**Clostridioides difficile Ion-translocating oxidoreductase complex subunit C (rnfC) [Q18AZ5]**

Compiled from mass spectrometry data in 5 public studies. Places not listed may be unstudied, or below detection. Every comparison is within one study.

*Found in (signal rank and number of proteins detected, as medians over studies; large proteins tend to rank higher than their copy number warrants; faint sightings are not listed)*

- spores [no. 72 of 1100 (1 study)]
- cultured cells (Clostridioides difficile with Agathobacter rectalis) [no. 220 of 1700 (1 study)]
- cultured cells [no. 550 of 1600 (3 studies, 180 to 720)]

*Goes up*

- Clostridioides difficile ATCC 9689 cells grown in RCM medium in a transwell bottom chamber | co-culture with Bifidobacterium longum (separated by transwell membrane, 10 h) vs monoculture | 1.6× (n=4)